Proteins in whole serum of human infants not exposed to Zika virus

Serum was taken from infants aged 3 to 23 months born to mothers who tested negative for Zika virus in pregnancy, and was digested without removing abundant proteins. This view is dominated by the classic high-abundance plasma proteins and gives a realistic picture of their relative amounts, at the cost of detecting fewer low-abundance proteins.

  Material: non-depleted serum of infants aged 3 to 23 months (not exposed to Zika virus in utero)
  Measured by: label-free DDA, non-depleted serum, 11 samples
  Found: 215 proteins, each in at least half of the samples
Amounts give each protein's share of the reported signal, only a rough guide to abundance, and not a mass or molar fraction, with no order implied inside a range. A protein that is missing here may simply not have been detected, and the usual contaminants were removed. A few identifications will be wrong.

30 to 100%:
  ALB, Albumin

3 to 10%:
  A2M, Alpha-2-macroglobulin
  APOA1, Apolipoprotein A-I
  TF, Serotransferrin

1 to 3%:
  C3, Complement C3
  CP, Ceruloplasmin
  HP, Haptoglobin
  IGHG1, Immunoglobulin heavy constant gamma 1
  SERPINA1, Alpha-1-antitrypsin

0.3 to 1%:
  AMBP, Protein AMBP
  APOB, Apolipoprotein B-100
  CFH, Complement factor H
  GC, Vitamin D-binding protein
  HPX, Hemopexin
  IGHM, Immunoglobulin heavy constant mu
  IGKC, Immunoglobulin kappa constant
  ITIH1, Inter-alpha-trypsin inhibitor heavy chain H1
  ORM1, Alpha-1-acid glycoprotein 1
  PLG, Plasminogen
  TTR, Transthyretin

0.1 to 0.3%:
  A1BG, Alpha-1B-glycoprotein
  AHSG, Alpha-2-HS-glycoprotein
  APOA2, Apolipoprotein A-II
  APOA4, Apolipoprotein A-IV
  APOC3, Apolipoprotein C-III
  C4BPA, C4b-binding protein alpha chain
  CFB, Complement factor B
  CLU, Clusterin
  F2, Prothrombin
  FN1, Fibronectin
  HBA1, Hemoglobin subunit alpha
  HBB, Hemoglobin subunit beta
  IGHA1, Immunoglobulin heavy constant alpha 1
  IGHG2, Immunoglobulin heavy constant gamma 2
  IGHG3, Immunoglobulin heavy constant gamma 3
  IGKV3-15, Immunoglobulin kappa variable 3-15
  IGLC2, Immunoglobulin lambda constant 2
  ITIH2, Inter-alpha-trypsin inhibitor heavy chain H2
  ITIH4, Inter-alpha-trypsin inhibitor heavy chain H4
  KNG1, Kininogen-1
  SERPINA3, Alpha-1-antichymotrypsin
  SERPINC1, Antithrombin-III
  SERPING1, Plasma protease C1 inhibitor
  VTN, Vitronectin

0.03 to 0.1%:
  AFM, Afamin
  AGT, Angiotensinogen
  APCS, Serum amyloid P-component
  APOC1, Apolipoprotein C-I
  APOC2, Apolipoprotein C-II
  APOD, Apolipoprotein D
  APOE, Apolipoprotein E
  APOH, Beta-2-glycoprotein 1
  ATRN, Attractin
  AZGP1, Zinc-alpha-2-glycoprotein
  C1QB, Complement C1q subcomponent subunit B
  C4B, Complement C4-B
  C5, Complement C5
  C7, Complement component C7
  C9, Complement component C9
  CD5L, CD5 antigen-like
  GSN, Gelsolin
  HRG, Histidine-rich glycoprotein
  IGKV2-30, Immunoglobulin kappa variable 2-30
  IGKV3-20, Immunoglobulin kappa variable 3-20
  IGKV3D-11, Immunoglobulin kappa variable 3D-11
  IGLL5, Immunoglobulin lambda-like polypeptide 5
  IGLV1-40, Immunoglobulin lambda variable 1-40
  IGLV1-47, Immunoglobulin lambda variable 1-47
  ORM2, Alpha-1-acid glycoprotein 2
  PON1, Serum paraoxonase/arylesterase 1
  PPBP, Platelet basic protein
  SERPINA6, Corticosteroid-binding globulin
  SERPIND1, Heparin cofactor 2
  SERPINF2, Alpha-2-antiplasmin

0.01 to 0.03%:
  APOL1, Apolipoprotein L1
  APOM, Apolipoprotein M
  C1QC, Complement C1q subcomponent subunit C
  C1R, Complement C1r subcomponent
  C1S, Complement C1s subcomponent
  C2, Complement C2
  C6, Complement component C6
  C8A, Complement component C8 alpha chain
  C8B, Complement component C8 beta chain
  C8G, Complement component C8 gamma chain
  CFI, Complement factor I
  CLEC3B, Tetranectin
  CPN2, Carboxypeptidase N subunit 2
  HPR, Haptoglobin-related protein
  IGHG4, Immunoglobulin heavy constant gamma 4
  IGHV3-7, Immunoglobulin heavy variable 3-7
  IGKV1-17, Immunoglobulin kappa variable 1-17
  IGKV1-5, Immunoglobulin kappa variable 1-5
  IGKV1D-33, Immunoglobulin kappa variable 1D-33
  IGKV1D-39, Immunoglobulin kappa variable 1D-39
  IGKV2-24, Immunoglobulin kappa variable 2-24
  IGKV4-1, Immunoglobulin kappa variable 4-1
  IGLV1-51, Immunoglobulin lambda variable 1-51
  IGLV2-11, Immunoglobulin lambda variable 2-11
  ITIH3, Inter-alpha-trypsin inhibitor heavy chain H3
  JCHAIN, Immunoglobulin J chain
  KLKB1, Plasma kallikrein
  LGALS3BP, Galectin-3-binding protein
  LRG1, Leucine-rich alpha-2-glycoprotein
  LUM, Lumican
  P0DOX7, Immunoglobulin kappa light chain
  PF4V1, Platelet factor 4 variant
  PGLYRP2, N-acetylmuramoyl-L-alanine amidase
  PROS1, Vitamin K-dependent protein S
  SAA4, Serum amyloid A-4 protein
  SERPINA4, Kallistatin
  SERPINA7, Thyroxine-binding globulin
  SERPINF1, Pigment epithelium-derived factor
  THBS1, Thrombospondin-1

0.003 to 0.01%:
  ADIPOQ, Adiponectin
  C1QA, Complement C1q subcomponent subunit A
  C4A, Complement C4-A
  C4BPB, C4b-binding protein beta chain
  CPB2, Carboxypeptidase B2
  CPN1, Carboxypeptidase N catalytic chain
  F10, Coagulation factor X
  F12, Coagulation factor XII
  F13B, Coagulation factor XIII B chain
  FBLN1, Fibulin-1
  FCN3, Ficolin-3
  HABP2, Factor VII-activating protease
  HBG2, Hemoglobin subunit gamma-2
  IGFALS, Insulin-like growth factor-binding protein complex acid labile subunit
  IGHV1-18, Immunoglobulin heavy variable 1-18
  IGHV1-2, Immunoglobulin heavy variable 1-2
  IGHV1-69, Immunoglobulin heavy variable 1-69
  IGHV2-26, Immunoglobulin heavy variable 2-26
  IGHV2-70D, Immunoglobulin heavy variable 2-70D
  IGHV3-15, Immunoglobulin heavy variable 3-15
  IGHV3-23, Immunoglobulin heavy variable 3-23
  IGHV3-49, Immunoglobulin heavy variable 3-49
  IGHV3-74, Immunoglobulin heavy variable 3-74
  IGHV4-34, Immunoglobulin heavy variable 4-34
  IGHV5-51, Immunoglobulin heavy variable 5-51
  IGKV1-27, Immunoglobulin kappa variable 1-27
  IGKV1D-13, Immunoglobulin kappa variable 1D-13
  IGLV2-18, Immunoglobulin lambda variable 2-18
  IGLV3-1, Immunoglobulin lambda variable 3-1
  IGLV3-10, Immunoglobulin lambda variable 3-10
  IGLV3-19, Immunoglobulin lambda variable 3-19
  IGLV3-21, Immunoglobulin lambda variable 3-21
  IGLV3-25, Immunoglobulin lambda variable 3-25
  LCAT, Phosphatidylcholine-sterol acyltransferase
  P0DOX2, Immunoglobulin alpha-2 heavy chain
  RBP4, Retinol-binding protein 4
  SERPINA5, Plasma serine protease inhibitor
  SHBG, Sex hormone-binding globulin

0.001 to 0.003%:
  ACTB, Actin, cytoplasmic 1
  BCHE, Cholinesterase
  C1RL, Complement C1r subcomponent-like protein
  CD14, Monocyte differentiation antigen CD14
  CFHR1, Complement factor H-related protein 1
  CFHR2, Complement factor H-related protein 2
  COMP, Cartilage oligomeric matrix protein
  F5, Coagulation factor V
  F9, Coagulation factor IX
  FCN2, Ficolin-2
  FGA, Fibrinogen alpha chain
  FGG, Fibrinogen gamma chain
  HGFAC, Hepatocyte growth factor activator serine protease
  IGHV1-24, Immunoglobulin heavy variable 1-24
  IGHV1-3, Immunoglobulin heavy variable 1-3
  IGHV1-46, Immunoglobulin heavy variable 1-46
  IGHV1-8, Immunoglobulin heavy variable 1-8
  IGHV3-30-5, Immunoglobulin heavy variable 3-30-5
  IGHV3-72, Immunoglobulin heavy variable 3-72
  IGHV4-38-2, Immunoglobulin heavy variable 4-38-2
  IGHV4-4, Immunoglobulin heavy variable 4-4
  IGHV5-10-1, Immunoglobulin heavy variable 5-10-1
  IGKV1-8, Immunoglobulin kappa variable 1-8
  IGKV3D-20, Immunoglobulin kappa variable 3D-20
  IGKV6-21, Immunoglobulin kappa variable 6-21
  IGLV3-9, Immunoglobulin lambda variable 3-9
  IGLV7-43, Immunoglobulin lambda variable 7-43
  LBP, Lipopolysaccharide-binding protein
  LPA, Apolipoprotein(a)
  MBL2, Mannose-binding protein C
  MST1, Hepatocyte growth factor-like protein
  PROC, Vitamin K-dependent protein C
  SELL, L-selectin
  SPP2, Secreted phosphoprotein 24
  VWF, von Willebrand factor

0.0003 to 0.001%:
  B2M, Beta-2-microglobulin
  BTD, Biotinidase
  CFP, Properdin
  COL1A1, Collagen alpha-1(I) chain
  ECM1, Extracellular matrix protein 1
  FGB, Fibrinogen beta chain
  GPLD1, Phosphatidylinositol-glycan-specific phospholipase D
  GPX3, Glutathione peroxidase 3
  HBD, Hemoglobin subunit delta
  IGFBP3, Insulin-like growth factor-binding protein 3
  IGHV1-69-2, Immunoglobulin heavy variable 1-69-2
  IGHV3-20, Immunoglobulin heavy variable 3-20
  IGHV3-64D, Immunoglobulin heavy variable 3-64D
  IGKV1-12, Immunoglobulin kappa variable 1-12
  IGKV6D-21, Immunoglobulin kappa variable 6D-21
  IGLV5-45, Immunoglobulin lambda variable 5-45
  P0DOX3, Immunoglobulin delta heavy chain
  PI16, Peptidase inhibitor 16
  PIGR, Polymeric immunoglobulin receptor
  PLTP, Phospholipid transfer protein
  PRG4, Proteoglycan 4
  PZP, Pregnancy zone protein
  TGFBI, Transforming growth factor-beta-induced protein ig-h3
  THBS4, Thrombospondin-4

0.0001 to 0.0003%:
  IGLV4-69, Immunoglobulin lambda variable 4-69
  SAA1, Serum amyloid A-1 protein

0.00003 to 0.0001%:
  F13A1, Coagulation factor XIII A chain
  FETUB, Fetuin-B
  PLGLB1, Plasminogen-like protein B

Albumin dominates, followed by alpha-2-macroglobulin, transferrin, apolipoprotein A-I, complement C3, alpha-1-antitrypsin and IgG. IgG ranks lower and alpha-2-macroglobulin higher than in typical adult plasma, as is usual in infants. Hemoglobin chains are detected at low levels, which usually reflects slight red cell lysis during serum preparation. The 11 control runs come from 10 infants, so at least one is a repeat rather than an independent individual.